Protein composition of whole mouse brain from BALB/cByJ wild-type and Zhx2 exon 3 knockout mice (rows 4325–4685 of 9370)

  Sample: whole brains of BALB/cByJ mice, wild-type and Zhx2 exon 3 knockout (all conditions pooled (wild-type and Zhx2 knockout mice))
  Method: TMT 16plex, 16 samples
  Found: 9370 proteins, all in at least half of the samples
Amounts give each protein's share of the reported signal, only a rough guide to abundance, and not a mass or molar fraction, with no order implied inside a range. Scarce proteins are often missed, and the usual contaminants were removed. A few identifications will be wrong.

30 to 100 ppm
Abcg1 (ATP-binding cassette sub-family G member 1); Acbd7 (Acyl-CoA-binding domain-containing protein 7); Adck5 (Uncharacterized aarF domain-containing protein kinase 5); Adcyap1r1 (Pituitary adenylate cyclase-activating polypeptide type I receptor); Ankrd28 (Serine/threonine-protein phosphatase 6 regulatory ankyrin repeat subunit A); Ap3s2 (AP-3 complex subunit sigma-2); Atg9a (Autophagy-related protein 9A); B3glct (Beta-1,3-glucosyltransferase); Bbs9 (Protein PTHB1); Bnip2 (BCL2/adenovirus E1B 19 kDa protein-interacting protein 2); Cacnb1 (Voltage-dependent L-type calcium channel subunit beta-1); Carm1 (Histone-arginine methyltransferase CARM1).
Carns1 (Carnosine synthase 1); Cbln1 (Cerebellin-1); Cbr2 (Carbonyl reductase [NADPH] 2); Cdc27 (Cell division cycle protein 27 homolog); Cdk13 (Cyclin-dependent kinase 13); Cds2 (Phosphatidate cytidylyltransferase 2); Cemip2 (Cell surface hyaluronidase); Cep135 (Centrosomal protein of 135 kDa); Chmp2a (Charged multivesicular body protein 2a); Clns1a (Methylosome subunit pICln); Clvs2 (Clavesin-2); Cnnm3 (Metal transporter CNNM3).
Cntn6 (Contactin-6); Cog4 (Conserved oligomeric Golgi complex subunit 4); Col18a1 (Collagen alpha-1(XVIII) chain); Cstb (Cystatin-B); Ctdp1 (RNA polymerase II subunit A C-terminal domain phosphatase); Ctnnal1 (Alpha-catulin); Dapk3 (Death-associated protein kinase 3); Dennd4b (DENN domain-containing protein 4B); Dhrs13 (Dehydrogenase/reductase SDR family member 13); Dnajb6 (DnaJ homolog subfamily B member 6); Dnajc27 (DnaJ homolog subfamily C member 27); Dnal1 (Dynein axonemal light chain 1).
Dstyk (Dual serine/threonine and tyrosine protein kinase); Dtd2 (D-aminoacyl-tRNA deacylase 2); Eif2b1 (Translation initiation factor eIF2B subunit alpha); Eif2b2 (Translation initiation factor eIF2B subunit beta); Elp6 (Elongator complex protein 6); Eno3 (Beta-enolase); Evi5 (Ecotropic viral integration site 5 protein); Exd2 (Exonuclease 3'-5' domain-containing protein 2); Fam185a (Protein FAM185A); Fgd4 (FYVE, RhoGEF and PH domain-containing protein 4); Fhit (Bis(5'-adenosyl)-triphosphatase); Flrt2 (Leucine-rich repeat transmembrane protein FLRT2).
Fras1 (Extracellular matrix organizing protein FRAS1); Gan (Gigaxonin); Gcat (2-amino-3-ketobutyrate coenzyme A ligase, mitochondrial); Gpaa1 (GPI-anchor transamidase component GPAA1); Gtf3c4 (General transcription factor 3C polypeptide 4); Gtf3c5 (General transcription factor 3C polypeptide 5); Hax1 (HCLS1-associated protein X-1); Hint2 (Adenosine 5'-monophosphoramidase HINT2); Hlcs (Biotin--protein ligase); Ift172 (Intraflagellar transport protein 172 homolog); Igsf9b (Protein turtle homolog B); Inhca (Inhibitor of carbonic anhydrase).
Inpp5e (Phosphatidylinositol polyphosphate 5-phosphatase type IV); Iscu (Iron-sulfur cluster assembly enzyme ISCU); Itm2c (Integral membrane protein 2C); Ivns1abp (Influenza virus NS1A-binding protein homolog); Kcnc1 (Voltage-gated potassium channel KCNC1); Kcnh7 (Voltage-gated inwardly rectifying potassium channel KCNH7); Kctd10 (BTB/POZ domain-containing adapter for CUL3-mediated RhoA degradation protein 3); Krit1 (Krev interaction trapped protein 1); Lhpp (Phospholysine phosphohistidine inorganic pyrophosphate phosphatase); Lrig1 (Leucine-rich repeats and immunoglobulin-like domains protein 1); Lsm8 (U6 snRNA-associated Sm-like protein LSm8); Lysmd2 (LysM and putative peptidoglycan-binding domain-containing protein 2).
Man2a2 (Alpha-mannosidase 2x); Map3k7 (Mitogen-activated protein kinase kinase kinase 7); Mapk15 (Mitogen-activated protein kinase 15); Mapkap1 (Target of rapamycin complex 2 subunit MAPKAP1); Mfge8 (Lactadherin); Mlc1 (Membrane protein MLC1); Mrc1 (Macrophage mannose receptor 1); Mrpl19 (Large ribosomal subunit protein bL19m); Mrps17 (Small ribosomal subunit protein uS17m); Mrtfa (Myocardin-related transcription factor A); Myh1 (Myosin-1); Naca (Nascent polypeptide-associated complex subunit alpha, muscle-specific form).
Ncbp2 (Nuclear cap-binding protein subunit 2); Neto2 (Neuropilin and tolloid-like protein 2); Nr3c1 (Glucocorticoid receptor); Nras (GTPase NRas); Ntrk3 (NT-3 growth factor receptor); Nup37 (Nucleoporin Nup37); Nup85 (Nuclear pore complex protein Nup85); Nxn (Nucleoredoxin); Paat (ATPase PAAT); Pank2 (Pantothenate kinase 2, mitochondrial); Pdcd4 (Programmed cell death protein 4); Pde4dip (Myomegalin).
Peg3 (Paternally-expressed gene 3 protein); Pet100 (Protein PET100 homolog, mitochondrial); Phc2 (Polyhomeotic-like protein 2); Pkn2 (Serine/threonine-protein kinase N2); Plscr3 (Phospholipid scramblase 3); Plxna3 (Plexin-A3); Ppie (Peptidyl-prolyl cis-trans isomerase E); Ppp1cc (Serine/threonine-protein phosphatase PP1-gamma catalytic subunit); Ppp1r37 (Protein phosphatase 1 regulatory subunit 37); Ppp1r8 (Nuclear inhibitor of protein phosphatase 1); Ppwd1 (Peptidylprolyl isomerase domain and WD repeat-containing protein 1); Prkci (Protein kinase C iota type).
Prom1 (Prominin-1); Psmb4 (Proteasome subunit beta type-4); Psme2 (Proteasome activator complex subunit 2); Psme3ip1 (PSME3-interacting protein); Psph (Phosphoserine phosphatase); Ptcd1 (Pentatricopeptide repeat-containing protein 1, mitochondrial); Ptpn3 (Tyrosine-protein phosphatase non-receptor type 3); Ptprk (Receptor-type tyrosine-protein phosphatase kappa); Ptprm (Receptor-type tyrosine-protein phosphatase mu); Pxk (PX domain-containing protein kinase-like protein); Rab34 (Ras-related protein Rab-34); Ramac (RNA guanine-N7 methyltransferase activating subunit).
Ranbp9 (Ran-binding protein 9); Rhot2 (Mitochondrial Rho GTPase 2); Ric8b (Chaperone Ric-8B); Rpl22 (Large ribosomal subunit protein eL22); Samd4b (Protein Smaug homolog 2); Sephs1 (Selenide, water dikinase 1); Serpinf2 (Alpha-2-antiplasmin); Serpini1 (Neuroserpin); Sgsm2 (Small G protein signaling modulator 2); Sin3a (Paired amphipathic helix protein Sin3a); Sirt5 (NAD-dependent protein deacylase sirtuin-5, mitochondrial); Slc20a1 (Sodium-dependent phosphate transporter 1).
Slc43a2 (Large neutral amino acids transporter small subunit 4); Slitrk4 (SLIT and NTRK-like protein 4); Snx15 (Sorting nexin-15); Spcs2 (Signal peptidase complex subunit 2); Spcs3 (Signal peptidase complex subunit 3); Srpk1 (SRSF protein kinase 1); Stard5 (StAR-related lipid transfer protein 5); Syngr3 (Synaptogyrin-3); Sytl5 (Synaptotagmin-like protein 5); Tbc1d22a (TBC1 domain family member 22A); Tbc1d8b (TBC1 domain family member 8B); Tbr1 (T-box brain protein 1).
Tcaf1 (TRPM8 channel-associated factor 1); Terf2 (Telomeric repeat-binding factor 2); Tmcc1 (Transmembrane and coiled-coil domains protein 1); Tpgs1 (Tubulin polyglutamylase complex subunit 1); Trappc5 (Trafficking protein particle complex subunit 5); Trim36 (E3 ubiquitin-protein ligase Trim36); Trmt1l (tRNA (guanine(27)-N(2))-dimethyltransferase); Trmu (Mitochondrial tRNA-specific 2-thiouridylase 1); Ttc27 (Tetratricopeptide repeat protein 27); Ttpal (Alpha-tocopherol transfer protein-like); Ttr (Transthyretin); Ube2v1 (Ubiquitin-conjugating enzyme E2 variant 1).
Ubtd2/Ubtd1 (Ubiquitin domain-containing protein 2); Vars2 (Valine--tRNA ligase, mitochondrial); Wipi1 (WD repeat domain phosphoinositide-interacting protein 1); Wwp2 (NEDD4-like E3 ubiquitin-protein ligase WWP2); Xrcc5 (X-ray repair cross-complementing protein 5); Ybx1 (Y-box-binding protein 1); Zc3h11a (Zinc finger CCCH domain-containing protein 11A); Zdhhc17 (Palmitoyltransferase ZDHHC17); Zdhhc5 (Palmitoyltransferase ZDHHC5).

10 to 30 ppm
Aasdhppt (L-aminoadipate-semialdehyde dehydrogenase-phosphopantetheinyl transferase); Abcc1 (Multidrug resistance-associated protein 1); Abl1 (Tyrosine-protein kinase ABL1); Actl6a (Actin-like protein 6A); Adhfe1 (Hydroxyacid-oxoacid transhydrogenase, mitochondrial); Akap1 (A-kinase anchor protein 1, mitochondrial); Akr1b8 (Aldose reductase-related protein 2); Aldh1l2 (Mitochondrial 10-formyltetrahydrofolate dehydrogenase); Amigo1 (Amphoterin-induced protein 1); Amt (Aminomethyltransferase, mitochondrial); Amz2 (Archaemetzincin-2); Anapc2 (Anaphase-promoting complex subunit 2); Ano6 (Anoctamin-6); Arb2a (Cotranscriptional regulator ARB2A); Arl15 (ADP-ribosylation factor-like protein 15); Asic1 (Acid-sensing ion channel 1); Atp11c (Phospholipid-transporting ATPase 11C); B3gat3 (Galactosylgalactosylxylosylprotein 3-beta-glucuronosyltransferase 3).
Baalc (Brain and acute leukemia cytoplasmic protein); Bgn (Biglycan); Bicd2 (Protein bicaudal D homolog 2); Bin2 (Bridging integrator 2); Bnip3 (BCL2/adenovirus E1B 19 kDa protein-interacting protein 3); Brap (BRCA1-associated protein); Brpf1 (Peregrin); Cbx3 (Chromobox protein homolog 3); Ccdc90b (Coiled-coil domain-containing protein 90B, mitochondrial); Cd2ap (CD2-associated protein); Cenpe (Centromere-associated protein E); Cep97 (Centrosomal protein of 97 kDa); Cnot10 (CCR4-NOT transcription complex subunit 10); Cog6 (Conserved oligomeric Golgi complex subunit 6); Colgalt1 (Procollagen galactosyltransferase 1); Commd10 (COMM domain-containing protein 10); Commd5 (COMM domain-containing protein 5); Commd7 (COMM domain-containing protein 7).
Cpeb4 (Cytoplasmic polyadenylation element-binding protein 4); Ctcf (Transcriptional repressor CTCF); Ctif (CBP80/20-dependent translation initiation factor); Dcaf11 (DDB1- and CUL4-associated factor 11); Dcc (Netrin receptor DCC); Dhfr (Dihydrofolate reductase); Dhx8 (ATP-dependent RNA helicase DHX8); Dlg5 (Disks large homolog 5); Dock6 (Dedicator of cytokinesis protein 6); Dr1 (Protein Dr1); Drap1 (Dr1-associated corepressor); Efnb3 (Ephrin-B3); Ehd2 (EH domain-containing protein 2); Eif2b5 (Translation initiation factor eIF2B subunit epsilon); Elavl2 (ELAV-like protein 2); Eml5 (Echinoderm microtubule-associated protein-like 5); Enpp2 (Autotaxin); Fam13c (Protein FAM13C).
Fam210a (Protein FAM210A); Farp2 (FERM, ARHGEF and pleckstrin domain-containing protein 2); Fbxo38 (F-box only protein 38); Fkbpl (FK506-binding protein-like); Focad (Focadhesin); Frmd8 (FERM domain-containing protein 8); Frrs1l (DOMON domain-containing protein FRRS1L); Galk2 (N-acetylgalactosamine kinase); Gcc1 (GRIP and coiled-coil domain-containing protein 1); Gdap2 (Ganglioside-induced differentiation-associated protein 2); Ghitm (Growth hormone-inducible transmembrane protein); Gnl3 (Guanine nucleotide-binding protein-like 3); Gnl3l (Guanine nucleotide-binding protein-like 3-like protein); Gpalpp1 (GPALPP motifs-containing protein 1); Gpc6 (Glypican-6); H2az2/H2az1 (Histone H2A.V); Hddc2 (5'-deoxynucleotidase HDDC2); Hikeshi (Protein Hikeshi).
Hist1h2ap/Hist1h2ao/Hist1h2an/… (Histone H2A type 1-P); Hs1bp3 (HCLS1-binding protein 3); Hspb8 (Heat shock protein beta-8); Iba57 (Iron-sulfur cluster assembly factor IBA57, mitochondrial); Impdh1 (Inosine-5'-monophosphate dehydrogenase 1); IntS13 (Integrator complex subunit 13); Ireb2 (Iron-responsive element-binding protein 2); Irf2bpl (Probable E3 ubiquitin-protein ligase IRF2BPL); Irf3 (Interferon regulatory factor 3); Itga3 (Integrin alpha-3); Itga7 (Integrin alpha-7); Jph1 (Junctophilin-1); Kank2 (KN motif and ankyrin repeat domain-containing protein 2); Kat7 (Histone acetyltransferase KAT7); Kcnc2 (Voltage-gated potassium channel KCNC2); Kctd4 (BTB/POZ domain-containing protein KCTD4); Khdrbs2 (KH domain-containing, RNA-binding, signal transduction-associated protein 2); Lamp2 (Lysosome-associated membrane glycoprotein 2).
Lbr (Delta(14)-sterol reductase LBR); Lpp (Lipoma-preferred partner homolog); Lrfn5 (Leucine-rich repeat and fibronectin type-III domain-containing protein 5); Lrrc8d (Volume-regulated anion channel subunit LRRC8D); M6pr (Cation-dependent mannose-6-phosphate receptor); Mbd2 (Methyl-CpG-binding domain protein 2); Megf9 (Multiple epidermal growth factor-like domains protein 9); Mepce (7SK snRNA methylphosphate capping enzyme); Metap1 (Methionine aminopeptidase 1); Mfap1b/Mfap1a (Microfibrillar-associated protein 1B); Mief1 (Mitochondrial dynamics protein MID51); Mospd2 (Motile sperm domain-containing protein 2); Mrpl24 (Large ribosomal subunit protein uL24m); Mrpl28 (Large ribosomal subunit protein bL28m); Mrps6 (Small ribosomal subunit protein bS6m); Msrb1 (Methionine-R-sulfoxide reductase B1); Mtif3 (Translation initiation factor IF-3, mitochondrial); Mtm1 (Myotubularin).
Mtmr6 (Phosphatidylinositol-3,5-bisphosphate 3-phosphatase MTMR6); Mul1 (Mitochondrial ubiquitin ligase activator of NFKB 1); Myt1l (Myelin transcription factor 1-like protein); Nacc1 (Nucleus accumbens-associated protein 1); Naprt (Nicotinate phosphoribosyltransferase); Nat8l (N-acetylaspartate synthetase); Ncoa1 (Nuclear receptor coactivator 1); Ndufaf5 (Arginine-hydroxylase NDUFAF5, mitochondrial); Nes (Nestin); Nkain4 (Sodium/potassium-transporting ATPase subunit beta-1-interacting protein 4); Nob1 (RNA-binding protein NOB1); Nol8 (Nucleolar protein 8); Nr2c2 (Nuclear receptor subfamily 2 group C member 2); Nrip3 (Nuclear receptor-interacting protein 3); Nrp1 (Neuropilin-1); Nsg1 (Neuronal vesicle trafficking-associated protein 1); Nsmf (NMDA receptor synaptonuclear signaling and neuronal migration factor); Ntng1 (Netrin-G1).
Os9 (Protein OS-9); Palm3 (Paralemmin-3); Papola (Poly(A) polymerase alpha); Pdlim4 (PDZ and LIM domain protein 4); Phactr3 (Phosphatase and actin regulator 3); Phkg1 (Phosphorylase b kinase gamma catalytic chain, skeletal muscle/heart isoform); Pja2 (E3 ubiquitin-protein ligase Praja-2); Plekha1 (Pleckstrin homology domain-containing family A member 1); Plekhg5 (Pleckstrin homology domain-containing family G member 5); Plekhm2 (Pleckstrin homology domain-containing family M member 2); Pltp (Phospholipid transfer protein); Ppfibp2 (Liprin-beta-2); Ppp3cc (Serine/threonine-protein phosphatase 2B catalytic subunit gamma isoform); Prkcz (Protein kinase C zeta type); Psmd10 (26S proteasome non-ATPase regulatory subunit 10); Ptpdc1 (Protein tyrosine phosphatase domain-containing protein 1); Pxn (Paxillin); Qrich1 (Transcriptional regulator QRICH1).
Ralyl (RNA-binding Raly-like protein); Rcc1 (Regulator of chromosome condensation); Rdh12 (Retinol dehydrogenase 12); Reep1 (Receptor expression-enhancing protein 1); Rhof (Rho-related GTP-binding protein RhoF); Rint1 (RAD50-interacting protein 1); Rpgr (X-linked retinitis pigmentosa GTPase regulator); Rps23 (Small ribosomal subunit protein uS12); Rwdd4 (RWD domain-containing protein 4); Samd14 (Sterile alpha motif domain-containing protein 14); Scin (Scinderin); Sdhc (Succinate dehydrogenase cytochrome b560 subunit, mitochondrial); Sf3b5 (Splicing factor 3B subunit 5); Sh2d5 (SH2 domain-containing protein 5); Slc1a6 (Excitatory amino acid transporter 4); Slc20a2 (Sodium-dependent phosphate transporter 2); Slc30a1 (Proton-coupled zinc antiporter SLC30A1); Slc6a9 (Sodium- and chloride-dependent glycine transporter 1).
Slitrk2 (SLIT and NTRK-like protein 2); Slitrk5 (SLIT and NTRK-like protein 5); Smarcb1 (SWI/SNF-related matrix-associated actin-dependent regulator of chromatin subfamily B member 1); Smim12 (Small integral membrane protein 12); Smpd1 (Sphingomyelin phosphodiesterase); Snf8 (Vacuolar-sorting protein SNF8); Snx14 (Sorting nexin-14); Spryd7 (SPRY domain-containing protein 7); Sptlc2 (Serine palmitoyltransferase 2); Sra1 (Steroid receptor RNA activator 1); Srp19 (Signal recognition particle 19 kDa protein); Srsf4 (Serine/arginine-rich splicing factor 4); Stmn3 (Stathmin-3); Stx8 (Syntaxin-8); Sypl1 (Synaptophysin-like protein 1); Tex264 (Testis-expressed protein 264 homolog); Tinagl1 (Tubulointerstitial nephritis antigen-like); Tmem132e (Transmembrane protein 132E).
Trhde (Thyrotropin-releasing hormone-degrading ectoenzyme); Trmt2a (tRNA (uracil-5-)-methyltransferase homolog A); Ttc39b (Tetratricopeptide repeat protein 39B); Ttl (Tubulin--tyrosine ligase); Ubp1 (Upstream-binding protein 1); Ubqln2 (Ubiquilin-2); Unc79 (Protein unc-79 homolog); Uros (Uroporphyrinogen-III synthase); Usp34 (Ubiquitin carboxyl-terminal hydrolase 34); Usp39 (Ubiquitin carboxyl-terminal hydrolase 39); Vamp4 (Vesicle-associated membrane protein 4); Vwa5b1 (von Willebrand factor A domain-containing protein 5B1); Wdr20 (WD repeat-containing protein 20); Wdr70 (WD repeat-containing protein 70); Yy1 (Transcriptional repressor protein YY1); Znf521 (Zinc finger protein 521).